# Proteome of human UM-Chor1 chordoma cells carrying a non-targeting sgRNA and a control DARPin (rows 1–214 of 6650)

UM-Chor1 is a human chordoma cell line. Chordoma is a rare spinal tumour thought to arise from notochord remnants and driven by the embryonic transcription factor TBXT (brachyury). These cells stably express Cas9 and were transduced with a non-targeting guide RNA and then with the control designed ankyrin repeat protein (DARPin) E3_5, which does not bind TBXT; whole cells were harvested 14 days after transduction.

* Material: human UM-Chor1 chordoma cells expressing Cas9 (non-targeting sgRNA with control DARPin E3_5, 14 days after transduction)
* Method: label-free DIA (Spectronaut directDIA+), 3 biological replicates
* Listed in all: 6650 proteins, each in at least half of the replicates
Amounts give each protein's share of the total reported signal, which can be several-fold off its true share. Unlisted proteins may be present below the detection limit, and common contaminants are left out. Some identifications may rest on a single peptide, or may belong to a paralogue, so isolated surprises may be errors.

| rank | gene name | amount (%) |
| --- | --- | --- |
| 1 | LDHA | 5.8 |
| 2 | GAPDH | 2.8 |
| 3 | PKM | 2.7 |
| 4 | PPIA | 2 |
| 5 | VIM | 1.7 |
| 6 | ANXA5 | 1.1 |
| 7 | ENO1 | 1.1 |
| 8 | ANXA2 | 0.97 |
| 9 | TUBB | 0.91 |
| 10 | CFL1 | 0.75 |
| 11 | PFN1 | 0.73 |
| 12 | PGK1 | 0.62 |
| 13 | ALDOA | 0.59 |
| 14 | KRT19 | 0.57 |
| 15 | GFPT2 | 0.56 |
| 16 | KRT8 | 0.56 |
| 17 | CRYAB | 0.55 |
| 18 | HSPA8 | 0.5 |
| 19 | UGP2 | 0.43 |
| 20 | YWHAZ | 0.42 |
| 21 | HSPB1 | 0.42 |
| 22 | HNRNPA2B1 | 0.38 |
| 23 | ANXA1 | 0.37 |
| 24 | RAN | 0.37 |
| 25 | AHCY | 0.36 |
| 26 | DPYSL2 | 0.36 |
| 27 | EEF2 | 0.35 |
| 28 | VAT1 | 0.34 |
| 29 | HSP90AB1 | 0.34 |
| 30 | CLIC1 | 0.34 |
| 31 | TPI1 | 0.33 |
| 32 | MDH2 | 0.32 |
| 33 | RPL6 | 0.32 |
| 34 | HSP90AA1 | 0.31 |
| 35 | EEF1G | 0.3 |
| 36 | RNH1 | 0.3 |
| 37 | ARHGDIA | 0.3 |
| 38 | RPS3 | 0.29 |
| 39 | RPS25 | 0.29 |
| 40 | ATP5F1A | 0.29 |
| 41 | RPL27A | 0.29 |
| 42 | TRAP1 | 0.28 |
| 43 | VDAC2 | 0.27 |
| 44 | RPS18 | 0.25 |
| 45 | FLNA | 0.25 |
| 46 | PRDX1 | 0.24 |
| 47 | RPL7 | 0.24 |
| 48 | BLVRA | 0.23 |
| 49 | HSPE1 | 0.23 |
| 50 | RPL4 | 0.22 |
| 51 | P4HB | 0.22 |
| 52 | RPS9 | 0.22 |
| 53 | PRDX6 | 0.21 |
| 54 | MDH1 | 0.21 |
| 55 | GARS1 | 0.21 |
| 56 | HSP90B1 | 0.21 |
| 57 | PRDX5 | 0.21 |
| 58 | VDAC1 | 0.2 |
| 59 | VCP | 0.2 |
| 60 | PGAM1 | 0.2 |
| 61 | RPL12 | 0.2 |
| 62 | GSTP1 | 0.2 |
| 63 | ATP5F1B | 0.19 |
| 64 | SLC2A1 | 0.19 |
| 65 | RPS16 | 0.19 |
| 66 | ANXA6 | 0.19 |
| 67 | RPL27 | 0.19 |
| 68 | CLTC | 0.19 |
| 69 | RPL7A | 0.19 |
| 70 | HSPA5 | 0.18 |
| 71 | NQO1 | 0.18 |
| 72 | ALDOC | 0.18 |
| 73 | NPM1 | 0.18 |
| 74 | PPIB | 0.18 |
| 75 | TALDO1 | 0.18 |
| 76 | RPL10A | 0.18 |
| 77 | RPL14 | 0.18 |
| 78 | CS | 0.17 |
| 79 | CANX | 0.17 |
| 80 | FSCN1 | 0.17 |
| 81 | CCT8 | 0.17 |
| 82 | GSTO1 | 0.17 |
| 83 | AKR1B1 | 0.17 |
| 84 | HNRNPU | 0.17 |
| 85 | RPS2 | 0.17 |
| 86 | RPS14 | 0.17 |
| 87 | YWHAG | 0.17 |
| 88 | ARF4 | 0.17 |
| 89 | RPS13 | 0.17 |
| 90 | RPL15 | 0.16 |
| 91 | RPL13 | 0.16 |
| 92 | RACK1 | 0.16 |
| 93 | FHL1 | 0.16 |
| 94 | TAGLN2 | 0.16 |
| 95 | RPL8 | 0.16 |
| 96 | RPL11 | 0.16 |
| 97 | AHNAK | 0.16 |
| 98 | RPL17 | 0.16 |
| 99 | RPS8 | 0.15 |
| 100 | HSPD1 | 0.15 |
| 101 | LGALS3 | 0.15 |
| 102 | EZR | 0.15 |
| 103 | RPL18 | 0.15 |
| 104 | NCL | 0.15 |
| 105 | MSN | 0.15 |
| 106 | YWHAE | 0.15 |
| 107 | H1-4 | 0.15 |
| 108 | CALR | 0.15 |
| 109 | SLC25A5 | 0.15 |
| 110 | HNRNPK | 0.14 |
| 111 | PDIA3 | 0.14 |
| 112 | CCT3 | 0.14 |
| 113 | PA2G4 | 0.14 |
| 114 | GPI | 0.14 |
| 115 | MYH9 | 0.14 |
| 116 | RPS15A | 0.13 |
| 117 | PCBP1 | 0.13 |
| 118 | LRRC59 | 0.13 |
| 119 | EIF6 | 0.13 |
| 120 | RPL31 | 0.13 |
| 121 | CCT6A | 0.13 |
| 122 | MYO1C | 0.13 |
| 123 | RPS11 | 0.13 |
| 124 | LAP3 | 0.13 |
| 125 | EIF4A1 | 0.13 |
| 126 | RPS4X | 0.12 |
| 127 | RPL23 | 0.12 |
| 128 | RPS10 | 0.12 |
| 129 | RPL24 | 0.12 |
| 130 | MYDGF | 0.12 |
| 131 | RPL3 | 0.12 |
| 132 | MFGE8 | 0.12 |
| 133 | CAPG | 0.12 |
| 134 | WDR1 | 0.12 |
| 135 | ACTB | 0.12 |
| 136 | ASNS | 0.12 |
| 137 | RPLP0 | 0.12 |
| 138 | RPS3A | 0.12 |
| 139 | PFKP | 0.12 |
| 140 | CAVIN1 | 0.12 |
| 141 | H4C1 | 0.12 |
| 142 | CTSD | 0.12 |
| 143 | LGALS1 | 0.12 |
| 144 | STIP1 | 0.12 |
| 145 | RPS6 | 0.12 |
| 146 | TKT | 0.11 |
| 147 | TCP1 | 0.11 |
| 148 | CAPN2 | 0.11 |
| 149 | RPS19 | 0.11 |
| 150 | GANAB | 0.11 |
| 151 | HSPA9 | 0.11 |
| 152 | LASP1 | 0.11 |
| 153 | EHD2 | 0.11 |
| 154 | RPS7 | 0.11 |
| 155 | PSMA1 | 0.11 |
| 156 | PDLIM1 | 0.11 |
| 157 | RPL34 | 0.11 |
| 158 | RPS20 | 0.11 |
| 159 | RPL23A | 0.11 |
| 160 | RAB7A | 0.11 |
| 161 | HNRNPD | 0.1 |
| 162 | ACLY | 0.1 |
| 163 | HSP90AB2P | 0.1 |
| 164 | TXNDC17 | 0.1 |
| 165 | NAGK | 0.1 |
| 166 | HSPA1A/HSPA1B | 0.1 |
| 167 | CYB5R3 | 0.1 |
| 168 | PEBP1 | 0.1 |
| 169 | RPN1 | 0.1 |
| 170 | PAPSS2 | 0.099 |
| 171 | CCT4 | 0.097 |
| 172 | CARS1 | 0.097 |
| 173 | XRCC6 | 0.096 |
| 174 | HK1 | 0.096 |
| 175 | PYGB | 0.096 |
| 176 | OLA1 | 0.095 |
| 177 | EIF4H | 0.095 |
| 178 | PCBP2 | 0.093 |
| 179 | EEF1D | 0.092 |
| 180 | RPL10 | 0.092 |
| 181 | GOT1 | 0.091 |
| 182 | PSMA4 | 0.091 |
| 183 | YWHAB | 0.09 |
| 184 | ARPC4 | 0.089 |
| 185 | SERPINH1 | 0.088 |
| 186 | ESYT2 | 0.088 |
| 187 | DDOST | 0.088 |
| 188 | RPL22 | 0.088 |
| 189 | SUB1 | 0.087 |
| 190 | RPS23 | 0.087 |
| 191 | RPS12 | 0.087 |
| 192 | MYL12B/MYL12A | 0.086 |
| 193 | SLC25A3 | 0.085 |
| 194 | CBR1 | 0.085 |
| 195 | EHD3 | 0.084 |
| 196 | DARS1 | 0.084 |
| 197 | TARS1 | 0.084 |
| 198 | TBCB | 0.083 |
| 199 | RPL9 | 0.083 |
| 200 | UGDH | 0.082 |
| 201 | HM13 | 0.082 |
| 202 | HNRNPM | 0.082 |
| 203 | TUBB4B | 0.082 |
| 204 | STAT1 | 0.082 |
| 205 | IMPDH2 | 0.081 |
| 206 | RPL18A | 0.081 |
| 207 | RPL35 | 0.08 |
| 208 | YBX1 | 0.08 |
| 209 | NAMPT | 0.08 |
| 210 | FAU | 0.079 |
| 211 | ATP5F1C | 0.079 |
| 212 | RTN4 | 0.079 |
| 213 | SEPTIN2 | 0.078 |
| 214 | SRM | 0.078 |

Glycolytic enzymes rank among the most abundant proteins, led by LDHA, GAPDH and PKM, with ENO1, PGK1 and ALDOA close behind. Vimentin sits alongside the simple-epithelial keratins KRT8 and KRT19, a mixed mesenchymal and epithelial profile typical of notochordal and chordoma cells. The small heat shock proteins CRYAB and HSPB1 are also highly ranked.